Title: CGR2 (Probable pectin methylesterase CGR2) in Arabidopsis thaliana

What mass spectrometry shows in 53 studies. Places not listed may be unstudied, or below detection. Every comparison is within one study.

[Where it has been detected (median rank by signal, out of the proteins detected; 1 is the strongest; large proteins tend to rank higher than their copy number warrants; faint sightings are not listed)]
• leaf epidermis [#690 of 3700 (1 study)]
• cell suspension culture [#860 of 4800 (1 study)]
• leaf epidermis (Arabidopsis thaliana with Fusarium graminearum) [#880 of 3600 (1 study)]
• whole plant [#1000 of 4600 (5 studies, 460 to 2700)]
• mature pollen [#1100 of 3700 (1 study)]
• root [#1600 of 6600 (5 studies, 1000 to 2700)]
• rosette [#1300 of 3800 (3 studies, 850 to 1900)]
• cultured cells [#1400 of 3500 (3 studies, 860 to 3700)]
• leaf [#1200 of 2300 (8 studies, middle half 960 to 1300)]
• seedling [#1500 of 3900 (16 studies, middle half 1300 to 1700)]
• shoot [#1900 of 4400 (5 studies, 970 to 2800)]
• seedling (Arabidopsis thaliana with Actinacidiphila cocklensis) [#1600 of 2400 (1 study)]
• seedling (Arabidopsis thaliana with Actinacidiphila bryophytorum) [#1600 of 2400 (1 study)]
• seed [#3400 of 7800 (1 study)]

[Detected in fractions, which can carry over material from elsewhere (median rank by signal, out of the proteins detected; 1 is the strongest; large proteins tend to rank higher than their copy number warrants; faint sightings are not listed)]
• root, plasma membrane [#180 of 4800 (1 study)]
• pollen, mitochondria [#190 of 880 (1 study)]
• seed, monosomes [#580 of 6300 (1 study)]
• inflorescence, nuclei-enriched extract [#490 of 3200 (1 study)]
• leaf, thylakoid membranes [#430 of 2000 (1 study)]
• chloroplasts [#590 of 3700 (1 study)]
• seed, polysomes [#860 of 5300 (1 study)]
• leaf, membranes [#610 of 2600 (1 study)]

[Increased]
• Arabidopsis thaliana suspension cell cultures | phosphate vs phosphate-starved | 1.6-fold (n=4)
• Arabidopsis thaliana suspension cell cultures | phosphite vs phosphate-starved | 1.6-fold (n=4)

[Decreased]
• seeds of Arabidopsis thaliana accession Cvi-0 | imbibed (48 h) vs after-ripened seeds, monosomal fraction | 5.2-fold (n=3)
• seeds of Arabidopsis thaliana accession Cvi-0 vs seeds of Arabidopsis thaliana accession Col-0 | Cvi-0 vs Col-0, imbibed seeds, monosomal fraction | 3.2-fold (n=3)
• seeds of Arabidopsis thaliana accession Cvi-0 vs seeds of Arabidopsis thaliana accession Col-0 | Cvi-0 vs Col-0, imbibed seeds, polysomal fraction | 4.9-fold (n=3)
• Arabidopsis thaliana Col-0 plants | carbon starvation vs control with carbon | 1.5-fold (n=4)
• Arabidopsis thaliana Col-0 plants | nitrogen starvation vs control with nitrogen | 1.7-fold (n=4)
• Arabidopsis thaliana plants | nitrogen starvation vs control with nitrogen, in atg5 knockout | 2.3-fold (n=4)
• Arabidopsis thaliana plants | nitrogen starvation vs control with nitrogen, in atg7 knockout | 3.2-fold (n=4)

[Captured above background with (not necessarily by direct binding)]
• streptavidin pull-downs from roots of Arabidopsis thaliana seedlings fed biotin | CASP1-TurboID vs cytosolic TurboID | quantified only in CASP1-TurboID (n=3)
• anti-GFP pull-downs from 5-day-old Arabidopsis thaliana seedlings | TML-GFP pull-down vs Col-0 control pull-down | 3.5-fold (n=3)

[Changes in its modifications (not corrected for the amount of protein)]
• K27 ubiquitination (K-ε-GG) (Q9M2Y6): 10-day-old Arabidopsis thaliana seedlings | dexamethasone (10 µM, 6 h, VND7 induction) vs mock, in VND7-VP16-GR line | 9.4-fold higher (n=4)